**Bifunctional protein PyrR (pyrR) in Staphylococcus aureus [Q2FZ77]**

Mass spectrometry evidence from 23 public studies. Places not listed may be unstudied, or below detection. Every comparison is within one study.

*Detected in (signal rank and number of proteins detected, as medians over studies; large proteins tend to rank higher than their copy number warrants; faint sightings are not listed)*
- cultured cells | rank 430 of 1300 (21 studies, middle half 340 to 530)

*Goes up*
- monensin-resistant mutant 2 vs susceptible parent strain [Staphylococcus aureus USA300 JE2 strains grown in Mueller-Hinton broth]: 1.4× (n=2)
- monensin-resistant mutant 4 vs susceptible parent strain [Staphylococcus aureus USA300 JE2 strains grown in Mueller-Hinton broth]: 1.6× (n=2)
- growth on bovine serum vs growth on BHI [Staphylococcus aureus JE2 (MRSA) cultures grown on agar]: 2.1× (n=5)
- growth in milk vs growth on BHI [Staphylococcus aureus JE2 (MRSA) cultures grown on agar]: 1.8× (n=5)
- TiO2 nanotube surface vs plain 3D-printed titanium surface [Staphylococcus aureus NCTC 8325 bacteria adhered to 3D-printed Ti-6Al-4V ELI surfaces for 8 h]: 2.1× (n=3)

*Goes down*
- nanopillar surface NW-850-5 vs smooth titanium control surface [Staphylococcus aureus Newman cells recovered from titanium discs after 24 h]: 1.7× (n=3)
- 500 µM 2,2-dipyridyl (6 h) vs untreated [Staphylococcus aureus USA300 LAC wild-type cells grown in TSB]: 2.5× (n=3)

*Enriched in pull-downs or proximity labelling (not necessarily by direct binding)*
- PL11 probe enrichment vs DMSO [probe-labelled proteins enriched from live Staphylococcus aureus USA300 TnpdxS cells]: 3.6× (n=3)
- 3 µM L15 probe vs DMSO [Staphylococcus aureus USA300 Lac (JE2) cells, UV-irradiated, biotin-clicked and streptavidin-enriched]: 2.8× (n=4)
- 6 µM L15 probe vs DMSO [Staphylococcus aureus USA300 Lac (JE2) cells, UV-irradiated, biotin-clicked and streptavidin-enriched]: 3.8× (n=4)

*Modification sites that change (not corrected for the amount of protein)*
- S80 phosphorylation (Q2FZ77): stp deletion vs wild type [Staphylococcus aureus cultures exposed to acidic DMEM]: 2.3× higher (n=4)